Arabidopsis thaliana ATJ13, Chaperone protein dnaJ 13

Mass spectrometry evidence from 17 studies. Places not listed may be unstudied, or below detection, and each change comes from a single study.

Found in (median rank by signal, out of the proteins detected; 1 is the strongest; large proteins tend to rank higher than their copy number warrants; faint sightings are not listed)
- embryo | no. 880 of 1900 (1 study)
- cultured cells | no. 2400 of 5100 (2 studies, 2100 to 2700)
- seedling | no. 2700 of 5800 (3 studies, 2200 to 3900)
- cell suspension culture | no. 2500 of 4800 (1 study)
- root | no. 3400 of 7100 (4 studies, 3300 to 4300)
- whole plant | no. 3800 of 8500 (2 studies, 3500 to 4100)
- seed | no. 4500 of 7800 (1 study)

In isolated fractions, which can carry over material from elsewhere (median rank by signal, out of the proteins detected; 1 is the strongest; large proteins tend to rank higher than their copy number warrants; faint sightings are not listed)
- root, plasma membrane | no. 610 of 4800 (1 study)

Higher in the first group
- 150 mM NaCl for 2 days vs untreated, in Col-0 — seedlings of Arabidopsis thaliana Col-0 — quantified only in Col-0 salt (n=3)

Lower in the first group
- pNHP2 line vs wild type — leaves of 28-day-old Arabidopsis thaliana plants — 2.9x (n=3)
- nitrogen starvation vs control with nitrogen, in atg5 knockout — Arabidopsis thaliana plants — 3.3x (n=4)